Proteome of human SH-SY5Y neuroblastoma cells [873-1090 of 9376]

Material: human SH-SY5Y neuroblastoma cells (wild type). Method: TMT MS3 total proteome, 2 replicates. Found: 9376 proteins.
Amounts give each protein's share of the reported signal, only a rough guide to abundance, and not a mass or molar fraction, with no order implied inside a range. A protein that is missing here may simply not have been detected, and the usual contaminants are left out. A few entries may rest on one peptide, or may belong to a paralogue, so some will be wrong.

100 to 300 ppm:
  ABCB1
  ACAA2
  ACTG1
  ACTR2
  AIFM1
  ALDH18A1
  ALDH6A1
  ALYREF
  AP2A1
  APEX1
  ARHGAP35
  ARHGEF2
  ARPC2
  AS3MT
  ATP6V1C1
  ATXN2
  BASP1
  BLMH
  BRD4
  BTF3L4
  BUB3
  C1QBP
  CALD1
  CBX5
  CCDC25
  CCDC88A
  CHD1L
  CHGB
  CHMP4B
  CLPB
  CLTA
  COPG1
  CORO1B
  COX4I1
  CPD
  CRABP2
  CRIP2
  CRNKL1
  CTCF
  CTNNA1
  CTNND1
  CWF19L1
  CYRIB
  DBR1
  DCTN3
  DCX
  DDX24
  DDX27
  DDX47
  DIAPH1
  DNM3
  DNMT3A
  DOCK1
  EDC4
  EIF2AK2
  EIF3G
  EIF3I
  EIF4A1
  EIF4A2
  ELAVL1
  ELOA
  ELOB
  EPB41
  EPS15
  EPS15L1
  ERH
  EXOC4
  FARSB
  FAU
  FEN1
  FERMT2
  FLOT2
  FNBP1L
  FXR1
  GAP43
  GDAP1
  GLG1
  GLRX3
  GTF2E2
  H2BC12L
  HDGFL3
  HIBCH
  HIP1
  HNRNPH3
  HSPA14
  IDH1
  IMPA1
  ISYNA1
  IVD
  KIF1A
  KLC4
  KPNA3
  LIMD2
  LMAN2
  LMNA
  LTN1
  LUC7L2
  LYAR
  LYN
  MCRIP1
  METAP1
  MRPL12
  MRPL40
  MTOR
  NACAD
  NCAPD2
  NCBP1
  NEK9
  NELFB
  NIPBL
  NLN
  NMT1
  NOMO2
  NT5C1A
  NUP153
  OGA
  OXCT1
  PAF1
  PAK2
  PC
  PHF3
  PHPT1
  PIN4
  PLIN3
  PPIF
  PPP1CC
  PPP1R12A
  PPP2R5D
  PPP5C
  PRCC
  PRDX3
  PRDX6
  PRMT5
  PRPF31
  PSMA2
  PSMB5
  PSMC1
  PSMC3
  PSMC4
  PSMD4
  PSME3
  PTPN12
  PUM3
  PUS7
  RAB11B
  RAB3GAP1
  RABGAP1
  RBBP4
  RBBP6
  RBM12B
  RBM6
  RCN2
  RNF20
  RO60
  RPL17
  RPL19
  RPL37A
  RPL7
  RPS12
  RPS25
  RPS8
  RPSA
  RRS1
  SARNP
  SCAF4
  SCRIB
  SEC16A
  SEC23B
  SEC24C
  SEPTIN4
  SET
  SF3B5
  SH3GL1
  SH3GLB2
  SKIC2
  SKP1
  SLC25A3
  SLK
  SMARCE1
  SNX1
  SNX6
  SON
  SREK1
  SRPK2
  SRSF3
  STAMBP
  SYAP1
  TAGLN3
  TEX10
  TFB2M
  THOC1
  THOC3
  THOC5
  THOP1
  THUMPD1
  TIAL1
  TNPO1
  TPM4
  TPT1
  TRIO
  TSG101
  TSN
  U2AF2
  UBA3
  UBE2I
  UBE2Q1
  UBR5
  USP48
  UTP15
  VAT1
  WASHC2A
  WDR3
  WNK1
  XPC
  YWHAH
  ZC3H15
  ZFR
  ZPR1